Title: C1galt1 – Glycoprotein-N-acetylgalactosamine 3-beta-galactosyltransferase 1, Rattus norvegicus [Q9JJ05]

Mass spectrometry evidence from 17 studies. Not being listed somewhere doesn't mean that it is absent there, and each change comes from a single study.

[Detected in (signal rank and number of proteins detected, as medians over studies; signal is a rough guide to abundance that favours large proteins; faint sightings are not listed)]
- submandibular gland: no. 1300 of 4700 (1 study)
- INS-1 832/13 cells: no. 1900 of 3200 (1 study)
- bone marrow mesenchymal stromal cells: no. 2900 of 7300 (1 study)
- kidney: no. 3000 of 7600 (2 studies, 2700 to 3400)
- kidney tubules: no. 2800 of 5900 (1 study)
- liver: no. 3000 of 5900 (2 studies, 2700 to 3200)
- glomerulus: no. 3400 of 6200 (1 study)
- INS-1E cells: no. 4400 of 10000 (1 study)
- INS-1 cells: no. 3100 of 5000 (1 study)
- neurointermediate lobe of pituitary: no. 3900 of 7400 (2 studies, 3600 to 4200)
- heart primordium: no. 5000 of 7200 (1 study)

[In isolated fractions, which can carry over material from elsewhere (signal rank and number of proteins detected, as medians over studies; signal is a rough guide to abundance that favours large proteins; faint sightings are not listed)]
- L6 myoblasts, membranes: no. 840 of 6200 (1 study)
- INS-1E cells, membranes: no. 2300 of 9300 (1 study)

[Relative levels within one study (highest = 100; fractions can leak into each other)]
- fractions of INS-1E cells: membranes 100, whole 41, nucleus 40

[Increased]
- angiotumoroid (tumor cells plus microvascular fragments) vs microvascular fragment spheroid [angiotumoroids of primary rat breast tumor cells co-cultured with adipose-derived microvascular fragments in low-attachment culture vs spheroids of rat adipose-derived microvascular fragments grown in low-attachment culture]: 1.8-fold (n=4)
- pregnancy (day 18 of gestation) vs non-pregnant [liver of adult female Wistar rats]: 2.2-fold (n=7)

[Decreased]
- 3 days of differentiation vs undifferentiated myoblasts [membrane-enriched fraction of rat L6 myoblast cell line differentiated into myotubes]: 1.7-fold (n=3)
- 7-day myotubes vs undifferentiated myoblasts [membrane-enriched fraction of rat L6 myoblast cell line differentiated into myotubes]: 2.7-fold (n=3)
- iE-DAP (24 h) vs untreated [rat alveolar macrophage NR8383 cells]: 1.6-fold (n=4)

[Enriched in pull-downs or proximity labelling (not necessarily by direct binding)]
- UV crosslinking vs no UV, after pacSph labelling [streptavidin pull-downs of pacSph-labelled sphingolipid-protein complexes from Sgpl1-knockout rat Ins1E cells]: 5.1-fold (n=4, technical repeats)

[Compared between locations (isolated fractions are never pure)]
- membrane fraction vs total lysate [Rattus norvegicus INS-1E cells]: 2-fold higher (n=3)